## UGP2 (UTP--glucose-1-phosphate uridylyltransferase), Gallus gallus

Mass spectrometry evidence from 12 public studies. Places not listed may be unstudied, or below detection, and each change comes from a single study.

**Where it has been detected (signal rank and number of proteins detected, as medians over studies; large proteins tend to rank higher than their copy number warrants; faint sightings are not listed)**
- embryonic fibroblasts  no. 160 of 2300 (1 study)
- bursa of Fabricius (Gallus gallus with Reticuloendotheliosis virus)  no. 370 of 5600 (1 study)
- midbrain  no. 550 of 5800 (1 study)
- liver  no. 440 of 3300 (2 studies, 110 to 770)
- chondrogenic micromass culture  no. 610 of 5900 (1 study)
- blood plasma  no. 220 of 660 (1 study)
- brain  no. 1000 of 6300 (1 study)
- skeletal muscle  no. 410 of 1000 (1 study)
- DT40 cells  no. 1700 of 5100 (2 studies, 1500 to 1900)

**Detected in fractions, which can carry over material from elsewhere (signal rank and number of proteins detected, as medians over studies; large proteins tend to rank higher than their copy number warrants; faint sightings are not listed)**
- pectoralis major muscle, sarcoplasmic reticulum  no. 180 of 1700 (1 study)

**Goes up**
- chondrogenic micromass cultures from chicken embryonic limb bud chondroprogenitor cells | day 15 vs day 1 of chondrogenic culture | 6.9-fold (n=3)
- chondrogenic micromass cultures from chicken embryonic limb bud chondroprogenitor cells | day 6 vs day 1 of chondrogenic culture | 2.6-fold (n=3)

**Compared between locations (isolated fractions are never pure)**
- Gallus gallus embryo cells | migrasomes (collagen) vs cell body | 1.6-fold lower (n=3)
- Gallus gallus embryo cells | migrasomes (trypsin) vs cell body | 1.7-fold lower (n=2)